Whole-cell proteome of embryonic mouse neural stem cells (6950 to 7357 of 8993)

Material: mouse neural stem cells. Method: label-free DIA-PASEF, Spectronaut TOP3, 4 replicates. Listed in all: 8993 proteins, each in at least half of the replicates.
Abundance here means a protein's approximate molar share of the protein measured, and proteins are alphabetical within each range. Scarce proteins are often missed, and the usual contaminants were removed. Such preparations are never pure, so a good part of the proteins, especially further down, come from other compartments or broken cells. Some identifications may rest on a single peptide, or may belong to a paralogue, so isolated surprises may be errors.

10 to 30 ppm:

  Abcd4
  Ankrd13b
  B3galnt1
  Bltp2
  Bmp2k
  Bnip2
  Bscl2
  Cbx6
  Cdan1
  Cdc14a
  Cdh6
  Cdk14
  Celsr3
  Cep162
  Cep170b
  Cep350
  Cep68
  Cers4
  Chml
  Clk4
  Clmn
  Coa8
  Crtc3
  Dcun1d2
  Dgkq
  Dnajc15
  Dusp11
  Ece1
  Elovl1
  Ercc8
  Fbxo9
  Fgfrl1
  Fmnl1
  Fmnl3
  Fras1
  Fyco1
  Gba2
  Gtpbp8
  Icmt
  Ift43
  Ino80b
  Irak1
  Kank3
  Kctd10
  Kctd2
  Kdm4c
  Kdr
  Kif13a
  Klf16
  Klhl13
  Lrig1
  Lrp5
  Magee1
  Mb21d2
  Mcf2l
  Mcm9
  Mef2d
  Meis1
  Mettl4
  Mfap2
  Mgat5
  Mgmt
  Mib2
  Micu1
  Mkrn3
  Msrb3
  Mthfd2l
  Mturn
  Nagpa
  Ndufaf4
  Neurl4
  Nkain1
  Nlrp6
  Nt5dc3
  Nudt19
  Osbpl3
  P3h2
  Paqr3
  Pex13
  Plcl1
  Plekha6
  Plekhf2
  Poll
  Ppp1r16a
  Prkx
  Prl
  Prorp
  Pstk
  Pxylp1
  Rpgrip1l
  Rpp21
  Sdcbp
  Sec14l2
  Sema4d
  Setd1b
  Sgpp1
  Slc25a14
  Slc2a13
  Snrnp35
  Snrnp48
  Snx11
  Snx16
  St8sia2
  Sv2a
  Syn2
  Tada2a
  Taf1d
  Tceal8
  Tmem131
  Tmem147
  Tmem39b
  Tonsl
  Top3a
  Tpgs2
  Trim26
  Tulp4
  Txnrd3
  Xpr1
  Xrcc3
  Zbtb1
  Zhx2
  Znf518b
  Znf592
  Znf689
  Znf740
  Znf8

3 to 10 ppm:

  Abcc5
  Abhd17a
  Adam22
  Adck5
  Adgra3
  Amacr
  Amot
  Amotl2
  Angptl2
  Ano8
  Antkmt
  Anxa11
  Arf1
  Arhgap19
  Arl13b
  Aspm
  Atcay
  Atg101
  Atp7a
  Atp9b
  Atxn7
  Axl
  B4galnt4
  B4galt7
  B4gat1
  Bace1
  Bex4
  Bhlhe22
  Brca2
  Brpf3
  Btbd17
  Cacnb2
  Casp7
  Casp8ap2
  Ccdc40
  Ccnf
  Ccnq
  Ccsap
  Cdin1
  Cenatac
  Cenpx
  Cep290
  Cercam
  Chchd7
  Chm
  Chpf
  Chpt1
  Chst2
  Cibar1
  Cks2
  Clcn4
  Clcn5
  Clstn3
  Cmtm6
  Cmtr2
  Cntln
  Cntnap4
  Copz2
  Cox16
  Cptp
  Crcp
  Crls1
  Crtc2
  Csnk1g2
  Cux2
  Cyp39a1
  Cyp46a1
  Dab2
  Dhx34
  Dmtf1
  Dmxl2
  Dnaja4
  Dock10
  Dock4
  Dok1
  Dpy19l3
  Dpy19l4
  Dscam
  Dusp4
  E2f8
  Ebf3
  Ecm1
  Eng
  Eola1
  Ephb1
  Ero1b
  Exo5
  Faap20
  Fam114a1
  Fam167a
  Fam234a
  Fancb
  Fastkd1
  Fbxl15
  Fbxl6
  Fem1aa
  Fhip2b
  Foxred1
  Garem1
  Gas2
  Gjc1
  Gpcpd1
  Gpr180
  Gprc5b
  Grik2
  Grn
  Hipk1
  Homez
  Hook2
  Hps5
  Hsf2
  Ifnar2
  Iftap
  Ikbip
  Inpp5k
  Iqce
  Iscu
  Jade3
  Kat14
  Kcna3
  Kctd13
  Kctd9
  Kdelr1
  Kiaa1328
  Kiaa2013
  Kif5a
  Klhl36
  Klhl7
  Kmt2b
  Lamc3
  Lin28a
  Lipa
  Lipe
  Lpcat4
  Lrfn4
  Lrrn3
  Mars2
  Mast2
  Mbd1
  Mcfd2
  Megf9
  Metap1d
  Mettl18
  Mfap3
  Mfge8
  Mitd1
  Mknk1
  Mmp15
  Mpv17
  Mrpl10
  Mterf3
  Mthfs
  Mto1
  Mtrf1l
  Mysm1
  N4bp2l2
  Naa11
  Nab1
  Ncam2
  Nckipsd
  Ndfip1
  Ndufaf6
  Nek3
  Nenf
  Nfatc3
  Nhlh1
  Nicn1
  Nudt12
  Ogg1
  Pabir1
  Pafah2
  Pard3b
  Patj
  Pcgf1
  Pcnx3
  Pde1c
  Pdgfrb
  Peds1
  Pex2
  Pi4k2b
  Pik3r1
  Plcd1
  Plekhg5
  Plxna4
  Poglut3
  Polr2i
  Ppp1r12b
  Ppp1r35
  Ppp1r37
  Prkcb
  Prkg2
  Ptcd1
  Q80X32 (UPF0461 protein C5orf24 homolog)
  Q9CR55 (UPF0547 protein C16orf87 homolog)
  Q9D7E4 (UPF0449 protein C19orf25 homolog)
  Rab27b
  Ralgps1
  Rbm12b1
  Rcor3
  Renbp
  Rgp1
  Rnf10
  Rnf170
  Rps6kb2
  Rpusd1
  Rragc
  Rspry1
  Rundc3b
  Rusf1
  Rybp
  S100a13
  S1pr1
  Sanbr
  Scap
  Scoc
  Sdc2
  Sdhaf1
  Sec11c
  Sec14l1
  Senp7
  Sigmar1
  Sik2
  Sipa1l1
  Slc25a16
  Slc5a3
  Slmap
  Slx4ip
  Sox13
  Sox21
  Spire1
  Srfbp1
  St7
  Stk35
  Sun1
  Suv39h1
  Sv2b
  Taf3
  Tbc1d22a
  Tbc1d8b
  Tbc1d9
  Tceanc2
  Tdrd7
  Tgfb2
  Timm8a1
  Tmed3
  Tmem176b
  Tmem231
  Tmem68
  Tmem9b
  Tnr
  Tpst1
  Tram1l1
  Tram2
  Trim39
  Trub2
  Ttc39b
  Ttc39c
  Ttll4
  Uap1l1
  Ube2l6
  Ubn1
  Ubxn2a
  Uck1
  Ufsp1
  Uvssa
  Uxs1
  Wasf3
  Yif1a
  Ypel5
  Zbtb9
  Zcchc4
  Zdhhc20
  Zdhhc21
  Zhx1
  Zic2
  Znf704
  Znf710
  Znf711
  Znf746
  Znf827
  Znrf1
  Zranb1